## rsxE – Ion-translocating oxidoreductase complex subunit E, Escherichia coli

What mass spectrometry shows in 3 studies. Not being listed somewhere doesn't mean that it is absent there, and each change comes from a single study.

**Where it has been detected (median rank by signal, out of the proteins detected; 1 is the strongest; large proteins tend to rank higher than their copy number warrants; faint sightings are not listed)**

cultured cells (Escherichia coli with Escherichia virus T7)  #1700 of 2700 (1 study)

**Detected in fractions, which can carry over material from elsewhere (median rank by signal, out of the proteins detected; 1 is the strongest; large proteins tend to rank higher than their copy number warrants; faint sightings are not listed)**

cultured cells, membrane vesicles, gradient fraction 4  #560 of 2000 (1 study)

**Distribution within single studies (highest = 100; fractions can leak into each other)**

fractions of cultured cells: membrane vesicles, gradient fraction 4 100, membrane vesicles, gradient fraction 3 83, membrane vesicles, gradient fraction 5 79, membrane vesicles, gradient fraction 6 65, down to membrane vesicles 36

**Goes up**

5x rnpA49 amplification vs rnpA49 parent, both at 30 C [Escherichia coli K-12 MG1655 cultures]: 1.3× (n=2)

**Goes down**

5x rnpA49 amplification vs rnpA49 parent, both at 40 C [Escherichia coli K-12 MG1655 cultures]: 1.4× (n=2)